Mus musculus Trim16 – Tripartite motif-containing protein 16

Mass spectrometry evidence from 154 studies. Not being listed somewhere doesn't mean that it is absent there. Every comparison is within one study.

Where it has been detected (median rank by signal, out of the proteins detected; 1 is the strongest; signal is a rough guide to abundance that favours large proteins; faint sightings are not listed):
- muscle stem cells | no. 160 of 6900 (1 study)
- tenocytes | no. 840 of 6200 (1 study)
- MH22a cells | no. 1400 of 6300 (1 study)
- ML-1 cells | no. 1600 of 7000 (1 study)
- tear fluid | no. 740 of 1300 (2 studies, 630 to 840)
- subcutaneous adipose tissue | no. 1600 of 6200 (2 studies, 150 to 3100)
- pericytes | no. 1500 of 5000 (1 study)
- colon epithelial cells | no. 1800 of 6800 (3 studies, 1700 to 1900)
- large intestine | no. 1900 of 7300 (1 study)
- visceral adipose tissue | no. 1800 of 6300 (2 studies, 480 to 3100)
- quadriceps muscle | no. 1700 of 4700 (2 studies, 1100 to 2300)
- tendon | no. 1500 of 3600 (1 study)
- podocytes | no. 2100 of 7400 (1 study)
- diaphragm | no. 2000 of 6100 (1 study)
- small cell lung cancer cells | no. 2000 of 5700 (1 study)
- lung | no. 2000 of 6000 (16 studies, middle half 1300 to 2300)
- mammary tumor cells | no. 1400 of 2700 (1 study)
- NIH-3T3 cells | no. 1900 of 4900 (5 studies, 1500 to 2400)
- intestinal epithelial cells | no. 2400 of 7300 (1 study)
- spinal cord macrophages | no. 2600 of 8400 (1 study)
- bEnd.3 cells | no. 2100 of 5300 (2 studies, 1800 to 2400)
- cytotoxic T cells | no. 2400 of 6600 (5 studies, 2000 to 3100)
- pancreatic cancer organoids | no. 2100 of 5100 (1 study)
- C2C12 cells | no. 2400 of 6100 (2 studies, 1300 to 3400)
- soleus muscle | no. 2100 of 4800 (5 studies, 820 to 2700)
- primary myoblasts | no. 2200 of 5000 (2 studies, 1700 to 2700)
- cardiac endothelial cells | no. 1500 of 2100 (1 study)
- embryonic fibroblasts | no. 2600 of 6500 (18 studies, middle half 1500 to 2900)
- distal colon | no. 2600 of 6000 (1 study)
- pancreas | no. 2900 of 7400 (2 studies, 1600 to 4200)
- LLC cells | no. 2500 of 5500 (1 study)
- Pfa1 cells | no. 2200 of 4100 (1 study)
- stomach | no. 3000 of 7700 (3 studies, 2000 to 4200)
- mIMCD3 cells | no. 2600 of 5400 (1 study)
- rectus femoris muscle | no. 1800 of 2700 (1 study)
- Hepa 1-6 cells | no. 2800 of 6100 (2 studies)
- gastrocnemius muscle | no. 2300 of 4100 (3 studies, 2000 to 2800)
- pancreatic cancer cells | no. 3100 of 7100 (1 study)
- peripheral nerve | no. 2000 of 2900 (1 study)
- epididymal white adipose tissue | no. 2900 of 6200 (3 studies, 2200 to 4800)
- iKras PDAC cells | no. 2700 of 5100 (1 study)
- proximal colon | no. 2900 of 5900 (1 study)
- blood myeloid cells | no. 3000 of 6000 (1 study)
- gastric epithelial cells | no. 2600 of 4400 (1 study)
- Ba/F3 cells | no. 2800 of 5300 (2 studies, 2600 to 3100)
- colon (Mus musculus with Citrobacter rodentium) | no. 2700 of 4700 (1 study)
- bone marrow neutrophils | no. 2600 of 4200 (1 study)
- skeletal muscle | no. 2600 of 4200 (6 studies, 1900 to 4100)
- cecum | no. 2600 of 4200 (1 study)
- muscle | no. 2400 of 3500 (1 study)
- gonadal adipose tissue | no. 3400 of 6400 (1 study)
- colon | no. 3900 of 8200 (4 studies, 1700 to 6300)
- T cells | no. 3800 of 7400 (1 study)
- subcutaneous white adipose tissue | no. 3500 of 6100 (3 studies, 1500 to 5300)
- small intestine | no. 3400 of 6000 (2 studies, 2800 to 4000)
- γδT17 cells | no. 3500 of 6100 (1 study)
- kidney medullary cells | no. 2900 of 4200 (1 study)
- LM3 cells | no. 3400 of 5800 (1 study)
- bone marrow inflammatory monocytes | no. 3800 of 6700 (1 study)
- lung adenocarcinoma cells | no. 3400 of 5500 (1 study)
- thymus | no. 4100 of 8000 (1 study)
- hepatoma cells | no. 4300 of 8600 (1 study)
- bone marrow | no. 4100 of 7600 (2 studies, 3900 to 4300)
- CD8+ T cells | no. 4000 of 6700 (5 studies, 2300 to 4200)
- ileum | no. 3800 of 6100 (1 study)
- spinal cord neural stem cells | no. 3700 of 5400 (1 study)
- Th2 cells | no. 4200 of 7100 (1 study)
- brain endothelial cells | no. 3800 of 5500 (3 studies, 1900 to 4800)
- sciatic nerve | no. 4100 of 6400 (5 studies, 1800 to 4500)
- brown adipose tissue | no. 4300 of 7000 (2 studies, 4100 to 4400)
- fibroblasts | no. 4600 of 7900 (1 study)
- colon epithelium (Mus musculus with Citrobacter rodentium) | no. 4200 of 6300 (1 study)
- bone marrow-derived macrophages | no. 4800 of 7800 (3 studies, 4400 to 5500)
- hematopoietic progenitor cells | no. 4400 of 6600 (1 study)
- adipose tissue | no. 4500 of 6500 (1 study)
- IMG microglial cells | no. 4800 of 7300 (1 study)
- cortical astrocytes | no. 4500 of 6500 (1 study)
- intestine | no. 5100 of 8000 (1 study)
- glomeruli | no. 5700 of 9700 (1 study)
- spinal cord stem cell cultures | no. 5300 of 7700 (1 study)
- kidney glomerulus | no. 5900 of 8800 (1 study)

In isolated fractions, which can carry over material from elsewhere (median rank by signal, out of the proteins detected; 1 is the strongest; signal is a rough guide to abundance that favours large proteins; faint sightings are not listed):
- small intestinal epithelial cells, cytosol | no. 1100 of 4900 (1 study)
- lung, nuclear extract | no. 1900 of 7400 (1 study)

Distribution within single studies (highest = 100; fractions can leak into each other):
- lung 100, large intestine 64, stomach 57, skeletal muscle 46, down to bone marrow 19
- fractions of 4T1 cells: 2800 g pellet 100, large extracellular vesicles 98, small extracellular vesicles 86, blebbisomes 55, down to motile vesicles 35

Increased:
- Elp3 knockout vs control, both DMSO — mouse EPP2 pancreatic cancer cells with doxycycline-induced Cas9 — 1.8-fold (n=5)
- Ctu1 knockout vs control, both with 50 nM rapamycin — mouse EPP2 pancreatic cancer cells with doxycycline-induced Cas9 — 2.4-fold (n=5)
- Elp3 knockout vs control, both with 50 nM rapamycin — mouse EPP2 pancreatic cancer cells with doxycycline-induced Cas9 — 2.4-fold (n=5)
- 50 nM rapamycin (40 h) vs DMSO in Ctu1 knockout cells — mouse EPP2 pancreatic cancer cells with doxycycline-induced Cas9 — 1.8-fold (n=5)
- 50 nM rapamycin (40 h) vs DMSO in Elp3 knockout cells — mouse EPP2 pancreatic cancer cells with doxycycline-induced Cas9 — 1.6-fold (n=5)
- Alpk3 W1538X mutant (control AAV9) vs wild type — hearts of adult C57BL/6J mice — 2.1-fold (n=5)
- high-fat diet-induced obesity vs chow-fed control — inguinal white adipose tissue of adult male C57BL/6J mice — 1.6-fold (n=5)
- ethanol vs untreated, in wild-type cells — mouse kidney medullary (KM) cells — 2.4-fold (n=3)
- ethanol vs untreated, in Bbs4 knockout cells — mouse kidney medullary (KM) cells — 2.6-fold (n=3)
- hepatocyte-specific Atg7 knockout vs control — cytoplasmic fraction of livers from 3-month-old C57BL/6 mice — 73-fold
- 32 °C vs 37 °C, both in 350 mOsm/l medium — quiescent primary lung fibroblasts from mice, grown to confluence in culture — 1.3-fold (n=2)
- IL-4 and IL-33 vs untreated — cultured primary mouse mast cells — 1.7-fold (n=4)
- cycloheximide vs control — mouse NIH/3T3 fibroblasts — 1.9-fold (n=4)
- HDAC1 knockout vs wild type, under classical Th2 polarisation — in vitro polarised CD4+ T cells from spleen and lymph nodes of mice — 2-fold (n=4)
- HDAC1 knockout vs wild type, under pathogenic Th2 polarisation — in vitro polarised CD4+ T cells from spleen and lymph nodes of mice — 1.8-fold (n=3)

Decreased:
- trametinib plus nintedanib (3 days) vs untreated — secreted proteins in concentrated culture supernatant of mouse 9091 pancreatic cancer cells — 1.6-fold (n=3)
- Zbed6 knockout vs wild type — C2C12 mouse myoblast cells — 2.6-fold
- wild-type C. rodentium-attached cells (6 dpi) vs uninfected — EpCAM+ colonic epithelial cells sorted from distal colon of C57BL/6 mice — 2.5-fold (n=3)
- CRM12 C. rodentium-attached cells (6 dpi) vs uninfected — EpCAM+ colonic epithelial cells sorted from distal colon of C57BL/6 mice — 2.2-fold (n=3)
- ZNG1 mutant vs wild type, both with Beng50 — cultured mouse cells with mutant ZNG1 vs cultured mouse cells with wild-type ZNG1 — 3-fold (n=4)
- cycloheximide vs none, during 4.5 h anti-CD3 restimulation, wild type — in vitro activated cytotoxic T lymphocytes from mouse, maintained in IL-2 — 1.6-fold (n=4)
- CYLD-deficient vs wild-type, day 3 of reprogramming — mouse embryonic fibroblasts and early iPSC colonies during reprogramming with Yamanaka factors — 2.1-fold (n=3)
- CYLD-deficient vs wild-type, day 4 of reprogramming — mouse embryonic fibroblasts and early iPSC colonies during reprogramming with Yamanaka factors — 2.7-fold (n=3)
- wild-type Citrobacter rodentium infection vs uninfected — intestinal epithelial cells isolated from the colon of mice — 1.4-fold (n=2)
- Foxn1 overexpression vs GFP control, both in normoxia — cultured mouse keratinocytes co-cultured with dermal fibroblasts — 1.6-fold
- IgE and IL-33 vs untreated — cultured primary mouse mast cells — 1.8-fold (n=4)
- CAG-TFAM overexpression vs control — skeletal muscle of C57BL/6N mice — 2.2-fold (n=4)

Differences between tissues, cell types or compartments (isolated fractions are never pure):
- MoVes vs small EVs — extracellular vesicles from mouse 4T1 breast cancer cells — 2.2-fold lower (n=3)
- MoVes vs large EVs — extracellular vesicles from mouse 4T1 breast cancer cells — 3.2-fold lower (n=3)
- lung vs liver, ZT7 — Mus musculus nuclear extract — quantified only in Lung ZT7 (n=3)
- lung vs liver, ZT10 — Mus musculus nuclear extract — quantified only in Lung ZT10 (n=3)
- tendon vs central muscle — soleus muscle of mice, dissected into parts — 10-fold higher (n=4)